**Sus scrofa ARL6IP1 (ADP ribosylation factor like GTPase 6 interacting protein 1)**

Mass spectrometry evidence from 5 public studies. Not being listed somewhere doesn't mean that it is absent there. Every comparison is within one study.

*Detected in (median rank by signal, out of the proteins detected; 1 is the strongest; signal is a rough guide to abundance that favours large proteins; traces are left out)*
• pancreas	no. 2100 of 6900 (1 study)
• pituitary gland	no. 2200 of 6400 (1 study)
• lung lower lobe	no. 2000 of 3200 (1 study)
• cecum	no. 2200 of 3500 (1 study)
• pancreatic ductal organoids	no. 3700 of 8300 (1 study)